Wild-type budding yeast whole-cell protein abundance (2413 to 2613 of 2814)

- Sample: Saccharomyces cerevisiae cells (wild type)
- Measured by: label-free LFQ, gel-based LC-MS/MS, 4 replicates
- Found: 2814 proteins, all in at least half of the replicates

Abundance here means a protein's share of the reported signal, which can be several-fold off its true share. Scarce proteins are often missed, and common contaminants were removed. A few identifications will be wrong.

2413. RAD51 DNA repair protein RAD51	6.8 ppm, seen in 3 of 4
2414. IKI1 Elongator complex protein 5	6.8 ppm, seen in 3 of 4
2415. TMN2 Transmembrane 9 superfamily member 2	6.7 ppm, seen in 3 of 4
2416. CAK1 Serine/threonine-protein kinase CAK1	6.7 ppm
2417. PXR1 Protein PXR1	6.7 ppm
2418. VPS33 Vacuolar protein sorting-associated protein 33	6.7 ppm
2419. SNU23 23 kDa U4/U6.U5 small nuclear ribonucleoprotein component	6.7 ppm
2420. YGL185C Putative 2-hydroxyacid dehydrogenase YGL185C	6.7 ppm, seen in 3 of 4
2421. PDC2 Protein PDC2	6.7 ppm
2422. GDB1 Glycogen debranching enzyme	6.6 ppm
2423. RTC5 Restriction of telomere capping protein 5	6.6 ppm, seen in 3 of 4
2424. TSR2 Pre-rRNA-processing protein TSR2	6.6 ppm, seen in 3 of 4
2425. MZM1 Mitochondrial zinc maintenance protein 1, mitochondrial	6.6 ppm
2426. GPA1 Guanine nucleotide-binding protein alpha-1 subunit	6.6 ppm
2427. BEM4 GTPase-GDP dissociation stimulator BEM4	6.6 ppm
2428. ANB1 Eukaryotic translation initiation factor 5A-2	6.5 ppm, seen in 3 of 4
2429. RNH1 Ribonuclease H	6.5 ppm, seen in 3 of 4
2430. MTR2 mRNA transport regulator MTR2	6.5 ppm, seen in 3 of 4
2431. COQ6 Ubiquinone biosynthesis monooxygenase COQ6, mitochondrial	6.5 ppm
2432. RLF2 Chromatin assembly factor 1 subunit A	6.5 ppm
2433. ANR2 Uncharacterized protein ANR2	6.5 ppm
2434. RAD27 Flap endonuclease 1	6.4 ppm
2435. CNB1 Calcineurin subunit B	6.4 ppm
2436. CDC31 Cell division control protein 31	6.4 ppm, seen in 2 of 4
2437. CYR1 Adenylate cyclase	6.4 ppm, seen in 3 of 4
2438. GUP1 Membrane-bound O-acyltransferase GUP1	6.4 ppm
2439. AIM46 Altered inheritance of mitochondria protein 46, mitochondrial	6.4 ppm
2440. PMT3 Dolichyl-phosphate-mannose--protein mannosyltransferase 3	6.4 ppm, seen in 3 of 4
2441. IOC2 ISWI one complex protein 2	6.4 ppm
2442. MSI1 Histone-binding protein MSI1	6.3 ppm
2443. MSY1 Tyrosine--tRNA ligase, mitochondrial	6.3 ppm
2444. CFT1 Protein CFT1	6.3 ppm
2445. SNP1 U1 small nuclear ribonucleoprotein 70 kDa homolog	6.3 ppm
2446. YLF2 Obg-like ATPase homolog	6.3 ppm
2447. COX15 Heme A synthase COX15	6.3 ppm, seen in 3 of 4
2448. POL31 DNA polymerase delta small subunit	6.3 ppm
2449. SYF2 Pre-mRNA-splicing factor SYF2	6.3 ppm
2450. APL3 AP-2 complex subunit alpha	6.3 ppm
2451. RBS1 RNA-binding suppressor of PAS kinase protein 1	6.3 ppm
2452. TGL4 Triacylglycerol lipase 4	6.3 ppm
2453. PPZ1 Serine/threonine-protein phosphatase PP-Z1	6.2 ppm
2454. ATF1 Alcohol O-acetyltransferase 1	6.2 ppm
2455. WHI4 Protein WHI4	6.2 ppm
2456. GID8 GID complex subunit 8	6.2 ppm
2457. KAP114 Importin subunit beta-5	6.2 ppm
2458. TEX1 Protein TEX1	6.2 ppm
2459. MST1 Threonine--tRNA ligase, mitochondrial	6.2 ppm
2460. TFC7 Transcription factor tau 55 kDa subunit	6.2 ppm, seen in 3 of 4
2461. IGO1 mRNA stability protein IGO1	6.2 ppm
2462. REF2 RNA end formation protein 2	6.2 ppm
2463. COS8/COS1/COS5/… Protein COS8	6.1 ppm, seen in 3 of 4
2464. SNF2 Transcription regulatory protein SNF2	6.1 ppm
2465. POF1 Nicotinamide mononucleotide adenylyltransferase	6.1 ppm
2466. PEP8 Carboxypeptidase Y-deficient protein 8	6.1 ppm
2467. MET13 Methylenetetrahydrofolate reductase 2	6.1 ppm
2468. RAD50 DNA repair protein RAD50	6.1 ppm, seen in 2 of 4
2469. MRP2 Small ribosomal subunit protein uS14m	6.1 ppm
2470. SLD5 DNA replication complex GINS protein SLD5	6.1 ppm, seen in 3 of 4
2471. SLH1 RQC trigger complex helicase SLH1	6.1 ppm
2472. FRQ1 Calcium-binding protein NCS-1	6 ppm, seen in 3 of 4
2473. SCY1 Protein kinase-like protein SCY1	6 ppm
2474. BUD3 Bud site selection protein 3	6 ppm
2475. VPS75 Vacuolar protein sorting-associated protein 75	6 ppm
2476. JSN1 Protein JSN1	6 ppm
2477. STR2 Cystathionine gamma-synthase	6 ppm
2478. TFB1 General transcription and DNA repair factor IIH subunit TFB1	6 ppm
2479. JJJ1 J protein JJJ1	6 ppm
2480. AIR1 Protein AIR1	6 ppm
2481. VPH2 Vacuolar ATPase assembly integral membrane protein VPH2	6 ppm, seen in 2 of 4
2482. CTT1 Catalase T	5.9 ppm, seen in 3 of 4
2483. ERP3 Protein ERP3	5.9 ppm
2484. SCM4 Protein SCM4	5.9 ppm
2485. PAP2 Poly(A) RNA polymerase protein 2	5.9 ppm, seen in 3 of 4
2486. HSP150 Cell wall mannoprotein HSP150	5.9 ppm
2487. SMB1 Small nuclear ribonucleoprotein-associated protein B	5.9 ppm
2488. SKG1 Suppressor of lethality of KEX2 GAS1 double null mutant protein 1	5.9 ppm, seen in 3 of 4
2489. POC4 Proteasome chaperone 4	5.9 ppm
2490. NCA2 Nuclear control of ATPase protein 2	5.9 ppm, seen in 3 of 4
2491. YDR109C D-ribulokinase YDR109C	5.9 ppm
2492. PXP2 Peroxisomal protein 2	5.8 ppm, seen in 2 of 4
2493. NUP42 Nucleoporin NUP42	5.8 ppm
2494. MDL1 ATP-dependent permease MDL1, mitochondrial	5.8 ppm
2495. SWI1 SWI/SNF chromatin-remodeling complex subunit SWI1	5.8 ppm, seen in 2 of 4
2496. CSA1 CDC5 pindle pole body anchor protein 1	5.8 ppm, seen in 3 of 4
2497. MOD5 tRNA dimethylallyltransferase	5.8 ppm
2498. YCS4 Condensin complex subunit 1	5.8 ppm
2499. PRP39 Pre-mRNA-processing factor 39	5.8 ppm
2500. SUN4 Probable secreted beta-glucosidase SUN4	5.7 ppm
2501. SNF12 Transcription regulatory protein SNF12	5.7 ppm
2502. SCH9 Serine/threonine-protein kinase SCH9	5.7 ppm
2503. LIP5 Lipoyl synthase, mitochondrial	5.7 ppm, seen in 3 of 4
2504. MLS1 Malate synthase 1	5.6 ppm
2505. AKL1 Serine/threonine-protein kinase AKL1	5.6 ppm
2506. YMR124W Uncharacterized protein YMR124W	5.6 ppm
2507. YBR220C Uncharacterized membrane protein YBR220C	5.6 ppm, seen in 3 of 4
2508. VID30 GID complex subunit 1	5.6 ppm
2509. WWM1 WW domain-containing protein WWM1	5.6 ppm, seen in 2 of 4
2510. BUD16 Putative pyridoxal kinase BUD16	5.5 ppm, seen in 3 of 4
2511. ENV10 SRP-independent targeting protein 2	5.5 ppm
2512. HRT3 F-box protein HRT3	5.5 ppm
2513. MSW1 Tryptophan--tRNA ligase, mitochondrial	5.5 ppm
2514. PAH1 Phosphatidic acid phosphohydrolase 1	5.5 ppm
2515. TRS31 Trafficking protein particle complex subunit 31	5.5 ppm, seen in 3 of 4
2516. DPB3 DNA polymerase epsilon subunit C	5.5 ppm
2517. FYV7 rRNA-processing protein FYV7	5.5 ppm
2518. ERG28 Ergosterol biosynthetic protein 28	5.4 ppm, seen in 2 of 4
2519. MRPL27 Large ribosomal subunit protein mL41	5.4 ppm, seen in 3 of 4
2520. EXO84 Exocyst complex component EXO84	5.4 ppm
2521. MSN4 Zinc finger protein MSN4	5.4 ppm
2522. EPT1 Choline/ethanolaminephosphotransferase 1	5.4 ppm
2523. COX11 Cytochrome c oxidase assembly protein COX11, mitochondrial	5.4 ppm
2524. MUD1 U1 small nuclear ribonucleoprotein A	5.4 ppm
2525. PXP1 2-hydroxyacyl-CoA lyase	5.4 ppm
2526. GAS5 1,3-beta-glucanosyltransferase GAS5	5.4 ppm, seen in 3 of 4
2527. CTR86 Ataxin-10 homolog	5.3 ppm
2528. CDC14 Tyrosine-protein phosphatase CDC14	5.3 ppm
2529. PCL6 PHO85 cyclin-6	5.3 ppm
2530. MIC27 MICOS complex subunit MIC27	5.3 ppm, seen in 3 of 4
2531. CDC34 Ubiquitin-conjugating enzyme E2-34 kDa	5.3 ppm, seen in 2 of 4
2532. SMY1 Kinesin-related protein SMY1	5.3 ppm, seen in 3 of 4
2533. TNA1 High-affinity nicotinic acid transporter	5.3 ppm
2534. PDE1 3',5'-cyclic-nucleotide phosphodiesterase 1	5.2 ppm, seen in 3 of 4
2535. MBA1 Inner membrane mitoribosome receptor MBA1, mitochondrial	5.2 ppm
2536. RUB1 NEDD8-like protein RUB1	5.2 ppm, seen in 3 of 4
2537. BUD6 Bud site selection protein 6	5.2 ppm
2538. RIC1 Guanine nucleotide exchange factor subunit RIC1	5.2 ppm
2539. BOI1 BEM1-interacting protein 1	5.1 ppm
2540. GPM2 Phosphoglycerate mutase 2	5.1 ppm, seen in 3 of 4
2541. TOF2 Topoisomerase 1-associated factor 2	5.1 ppm, seen in 3 of 4
2542. BCS1 Mitochondrial chaperone BCS1	5.1 ppm
2543. TUB4 Tubulin gamma chain	5.1 ppm
2544. ADH4 Alcohol dehydrogenase 4	5.1 ppm, seen in 3 of 4
2545. NQM1 Transaldolase NQM1	5.1 ppm, seen in 3 of 4
2546. MAK11 Protein MAK11	5.1 ppm
2547. CUE5 Ubiquitin-binding protein CUE5	5.1 ppm, seen in 2 of 4
2548. TIM8 Mitochondrial import inner membrane translocase subunit TIM8	5 ppm, seen in 3 of 4
2549. BPT1 Bile pigment transporter 1	5 ppm
2550. PSK2 Serine/threonine-protein kinase PSK2	5 ppm
2551. SAM35 Sorting assembly machinery 35 kDa subunit	5 ppm, seen in 3 of 4
2552. TOM22 Mitochondrial import receptor subunit TOM22	5 ppm
2553. RTP1 RNA polymerase II assembly factor RTP1	5 ppm, seen in 3 of 4
2554. HUL5 E3 ubiquitin-protein ligase HUL5	4.9 ppm, seen in 3 of 4
2555. PHM8 Phosphate metabolism protein 8	4.9 ppm, seen in 3 of 4
2556. NPR1 Nitrogen permease reactivator protein	4.9 ppm
2557. FCF2 rRNA-processing protein FCF2	4.9 ppm, seen in 3 of 4
2558. RMD8 Sporulation protein RMD8	4.9 ppm
2559. CUE3 RQC trigger complex subunit CUE3	4.9 ppm, seen in 3 of 4
2560. GDE1 Glycerophosphocholine phosphodiesterase GDE1	4.9 ppm
2561. SWP82 SWI/SNF global transcription activator complex subunit SWP82	4.9 ppm, seen in 2 of 4
2562. HSF1 Heat shock transcription factor	4.9 ppm, seen in 3 of 4
2563. RNY1 Ribonuclease T2-like	4.8 ppm
2564. PUN1 Protein PUN1	4.8 ppm
2565. MET8 Siroheme biosynthesis protein MET8	4.8 ppm
2566. LSM12 Protein LSM12	4.8 ppm, seen in 2 of 4
2567. RAS1 Ras-like protein 1	4.8 ppm, seen in 3 of 4
2568. MRX12 MIOREX complex component 12	4.8 ppm
2569. TY1B-PR3 Transposon Ty1-PR3 Gag-Pol polyprotein	4.8 ppm, seen in 3 of 4
2570. SEA4 SEH-associated protein 4	4.8 ppm
2571. EGH1 Ergosteryl-beta-glucosidase	4.8 ppm
2572. ALR1 Magnesium transporter ALR1	4.8 ppm
2573. CAF40 Protein CAF40	4.8 ppm
2574. REX2 Oligoribonuclease, mitochondrial	4.7 ppm, seen in 3 of 4
2575. PPN1 Endopolyphosphatase	4.7 ppm, seen in 2 of 4
2576. FAL1 ATP-dependent RNA helicase FAL1	4.7 ppm
2577. YRF1-6/YRF1-2/YML133C/… Y' element ATP-dependent helicase protein 1 copy 6	4.7 ppm
2578. BIK1 Nuclear fusion protein BIK1	4.7 ppm
2579. YCR087C-A UPF0743 protein YCR087C-A	4.7 ppm
2580. COG1 Conserved oligomeric Golgi complex subunit 1	4.6 ppm
2581. NBP35 Cytosolic Fe-S cluster assembly factor NBP35	4.6 ppm, seen in 3 of 4
2582. SNX4 Sorting nexin-4	4.6 ppm
2583. MRP10 Small ribosomal subunit protein mS37	4.6 ppm
2584. RNH202 Ribonuclease H2 subunit B	4.6 ppm, seen in 3 of 4
2585. SLM1 Phosphatidylinositol 4,5-bisphosphate-binding protein SLM1	4.6 ppm, seen in 3 of 4
2586. RBA50 RNA polymerase II-associated protein RBA50	4.6 ppm
2587. DCC1 Sister chromatid cohesion protein DCC1	4.6 ppm
2588. ATE1 Arginyl-tRNA--protein transferase 1	4.6 ppm, seen in 2 of 4
2589. RKM2 Ribosomal lysine N-methyltransferase 2	4.5 ppm
2590. RPL22B Large ribosomal subunit protein eL22B	4.5 ppm, seen in 2 of 4
2591. CDC123 Translation initiation factor eIF2 assembly protein	4.5 ppm
2592. TRE2 Putative zinc metalloprotease TRE2	4.5 ppm, seen in 2 of 4
2593. NAT3 N-terminal acetyltransferase B complex catalytic subunit NAT3	4.5 ppm
2594. IES3 Ino eighty subunit 3	4.5 ppm, seen in 3 of 4
2595. GRS2 Glycine--tRNA ligase 2	4.5 ppm, seen in 3 of 4
2596. TAO3 Cell morphogenesis protein PAG1	4.5 ppm, seen in 3 of 4
2597. PBP2 PAB1-binding protein 2	4.5 ppm
2598. VPS51 Vacuolar protein sorting-associated protein 51	4.4 ppm, seen in 3 of 4
2599. PTR2 Peptide transporter PTR2	4.4 ppm
2600. BUD27 Bud site selection protein 27	4.4 ppm
2601. ADD37 Alpha1-proteinase inhibitor-degradation deficient protein 37	4.4 ppm
2602. FMP46 Putative redox protein FMP46, mitochondrial	4.4 ppm
2603. ARL3 ADP-ribosylation factor-like protein 3	4.4 ppm
2604. LOT6 NAD(P)H-dependent FMN reductase LOT6	4.4 ppm
2605. UBP8 Ubiquitin carboxyl-terminal hydrolase 8	4.4 ppm, seen in 3 of 4
2606. YGL140C Uncharacterized membrane protein YGL140C	4.4 ppm, seen in 3 of 4
2607. SBE22 Protein SBE22	4.4 ppm
2608. POP2 Poly(A) ribonuclease POP2	4.4 ppm
2609. CHS2 Chitin synthase 2	4.4 ppm
2610. NAR1 Cytosolic Fe-S cluster assembly factor NAR1	4.4 ppm
2611. MEF2 Ribosome-releasing factor 2, mitochondrial	4.3 ppm
2612. SMC4 Structural maintenance of chromosomes protein 4	4.3 ppm
2613. PRP28 Pre-mRNA-splicing ATP-dependent RNA helicase PRP28	4.3 ppm